Danio rerio zgc:85777 – Zgc:85777

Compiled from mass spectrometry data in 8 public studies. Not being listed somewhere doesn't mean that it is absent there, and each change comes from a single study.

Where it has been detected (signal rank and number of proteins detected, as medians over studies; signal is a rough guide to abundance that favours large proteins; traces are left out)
- ventricle  #370 of 5000 (1 study)
- atrium  #660 of 5300 (1 study)
- heart  #400 of 1200 (1 study)
- liver  #1100 of 5200 (1 study)
- PAC2 cells  #1700 of 6400 (1 study)
- larva  #2300 of 6000 (1 study)
- larval trunk  #2500 of 5700 (1 study)
- sperm  #3200 of 4700 (1 study)
- embryo  #4300 of 7700 (1 study)